## Phospholipid oxidation in human MDA-MB-231 cells after 2 h of 1 µM iron(III) salophene compound 1

MDA-MB-231 triple-negative breast cancer cells were treated for 2 h with 1 µM of compound 1, a chlorido iron(III) salophene complex, or with DMSO vehicle. These complexes are proposed to reduce Fe(III) to Fe(II) and use hydrogen peroxide to generate radicals that oxidize membrane phospholipids and deplete NADPH, favouring ferroptosis. Oxidized PC, PE and PI species with arachidonoyl or adrenoyl chains were measured by targeted LC-MS/MS.

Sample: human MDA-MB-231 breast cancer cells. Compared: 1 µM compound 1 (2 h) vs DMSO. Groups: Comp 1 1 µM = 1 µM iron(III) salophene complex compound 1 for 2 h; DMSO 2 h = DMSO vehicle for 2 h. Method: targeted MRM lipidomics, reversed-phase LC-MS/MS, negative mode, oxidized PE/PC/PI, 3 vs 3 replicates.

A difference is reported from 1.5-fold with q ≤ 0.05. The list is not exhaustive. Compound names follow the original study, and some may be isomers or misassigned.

Of 33 compounds compared, 31 were higher and 1 lower in “Comp 1 1 µM” than in “DMSO 2 h”.

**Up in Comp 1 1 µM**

| name | fold change | consistent replicates |
| --- | --- | --- |
| PC 18:1/20:4;O3 | 95x | 3/3 |
| PE 18:0/22:4;O3 (tentative) | 77x | 3/3 |
| PC 16:0/20:4;O3 | 46x | 3/3 |
| PC 18:0/20:4;O3 | 45x | 3/3 |
| PI 18:0/20:4;O3 | 41x | 3/3 |
| PI 18:0/22:4;O3 (tentative) | 23x | 3/3 |
| PI 18:1/20:4;O2 | 23x | 3/3 |
| PE 18:0/20:4;O3 | 18x | 3/3 |
| PE 18:1/20:4;O3 | 17x | 3/3 |
| PI 18:1/20:4;O3 | 17x | 3/3 |
| PI 18:0/20:4;O2 | 15x | 3/3 |
| PC 16:0/22:4;O2 (tentative) | 13x | 3/3 |
| PC 18:1/20:4;O2 | 12x | 3/3 |
| PI 18:1/20:4;O | 8.4x | 3/3 |
| PI 18:0/22:4;O2 (tentative) | 7.1x | 3/3 |
| PI 16:0/20:4;O | 5.4x | 3/3 |
| PE 16:0/20:4;O | 5.3x | 3/3 |
| PE 16:0/22:4;O | 4.8x | 3/3 |
| PI 18:0/20:4;O | 4.7x | 3/3 |
| PE 18:1/20:4;O2 | 4.6x | 3/3 |
| PC 18:0/20:4;O2 | 4.5x | 3/3 |
| PE 18:1/20:4;O | 4.4x | 3/3 |
| PE 18:0/20:4;O2 | 4.1x | 3/3 |
| PE 18:0/22:4;O2 (tentative) | 3.6x | 3/3 |
| PC 18:0/20:4;O | 3.6x | 3/3 |
| PI 18:0/22:4;O | 3.5x | 3/3 |
| PC 16:0/20:4;O | 3.4x | 3/3 |
| PC 18:1/20:4;O | 3.2x | 3/3 |
| PI 16:0/20:4;O3 | 3.1x | 3/3 |
| PC 16:0/20:4;O2 | 2.6x | 3/3 |
| PE 18:0/20:4;O | 2.3x | 3/3 |

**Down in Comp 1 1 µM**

| molecule | fold change | consistent replicates |
| --- | --- | --- |
| PC 18:0/22:4;O | 1.7x | 3/3 |

Triply oxygenated species from all three classes show the largest increases, including PC 18:1/20:4;O3, PE 18:0/22:4;O3 and PI 18:0/20:4;O3. PC 18:0/22:4;O falls.